## RPC34 (DNA-directed RNA polymerase III subunit RPC6), Saccharomyces cerevisiae [P32910]

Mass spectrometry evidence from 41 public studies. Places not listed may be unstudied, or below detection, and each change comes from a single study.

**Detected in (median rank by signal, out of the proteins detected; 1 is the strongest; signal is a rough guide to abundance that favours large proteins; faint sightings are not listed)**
  cultured cells [no. 1900 of 3700 (37 studies, middle half 1700 to 2300)]

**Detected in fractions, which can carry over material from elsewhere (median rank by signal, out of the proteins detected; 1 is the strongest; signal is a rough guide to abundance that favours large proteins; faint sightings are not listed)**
  cultured cells, chromatin [no. 530 of 4300 (2 studies, 320 to 740)]
  cultured cells, nucleus [no. 750 of 3300 (1 study)]

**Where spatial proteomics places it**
  nucleus [yeast cells]

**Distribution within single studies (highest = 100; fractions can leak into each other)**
  fractions of cultured cells: 24,000 g pellet 100, 78,000 g pellet 96, 12,000 g pellet 78, 6,000 g pellet 61, down to 3,000 g pellet 43

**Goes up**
  Saccharomyces cerevisiae chemostat cultures at dilution rate 0.2 per hour; nitrogen limitation (C/N 30) vs carbon limitation: 1.7x (n=2)
  Saccharomyces cerevisiae chemostat cultures at dilution rate 0.2 per hour; nitrogen limitation (C/N 50) vs carbon limitation: 2.1x (n=2)
  Saccharomyces cerevisiae chemostat cultures at dilution rate 0.2 per hour; nitrogen limitation (C/N 115) vs carbon limitation: 3.2x (n=2)
  Saccharomyces cerevisiae anchor-away strain cells; 42 °C for 30 min vs 25 °C, control strain: 1.6x (n=3)
  Saccharomyces cerevisiae cells; 2 h recovery vs YPE growth, wild type: 1.7x (n=3)
  baker's yeast cells; FAS2 promoter and 5' UTR swap vs wild type: 1.6x (n=4)

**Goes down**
  wild-type Saccharomyces cerevisiae cells grown in SCD medium; tunicamycin (4 h) vs untreated: 1.9x (n=4)
  wild-type Saccharomyces cerevisiae cells grown in SCD medium; tunicamycin (4 h) vs untreated, in rpn4 deletion cells: 2x (n=4)
  soluble fraction of Saccharomyces cerevisiae cultures; 46 °C for 10 min vs 25 °C: quantified only in 25 °C (n=3)
  soluble fraction of Saccharomyces cerevisiae cultures; 46 °C for 30 min vs 25 °C: quantified only in 25 °C (n=3)
  chromatin fraction of alpha-factor G1-arrested Saccharomyces cerevisiae cells; Zeocin vs untreated, in wild-type cells: 1.8x (n=3)
  Saccharomyces cerevisiae cells; 37 °C for 60 min vs 25 °C, Hsf1-depleted Msn2/4-deleted cells: 2.1x (n=3)
  whole-cell homogenate of Saccharomyces cerevisiae (strain SSY122) cells grown in SCD medium; 8 mM DTT (2 h) vs untreated: 1.6x (n=3)
  whole-cell homogenate of Saccharomyces cerevisiae (strain SSY122) cells grown in SCD medium; 2 ug/ml tunicamycin (3 h) vs untreated: 1.6x (n=3)